Drosophila melanogaster Serine/threonine-protein kinase Pak (Pak)

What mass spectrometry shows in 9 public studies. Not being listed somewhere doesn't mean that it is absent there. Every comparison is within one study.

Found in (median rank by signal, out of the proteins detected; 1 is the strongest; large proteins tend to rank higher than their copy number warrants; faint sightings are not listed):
- S2R+ cells [rank 1600 of 4200 (1 study)]
- preblastoderm embryo extract [rank 1400 of 2500 (1 study)]
- head [rank 2800 of 5300 (3 studies, 1900 to 3800)]
- larva [rank 2900 of 5000 (1 study)]
- testis [rank 3100 of 5700 (1 study)]
- prepupa [rank 3700 of 6900 (1 study)]

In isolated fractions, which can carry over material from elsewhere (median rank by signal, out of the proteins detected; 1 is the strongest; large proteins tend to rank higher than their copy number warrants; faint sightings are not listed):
- L2-4 cells, soluble nuclear extract [rank 890 of 3800 (1 study)]

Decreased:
- salm knockdown vs wild type — indirect flight muscles of adult Drosophila melanogaster — 2.4x (n=2)

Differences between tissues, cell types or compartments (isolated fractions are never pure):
- jump muscle vs flight muscle — Drosophila melanogaster — 3.8x lower (n=2)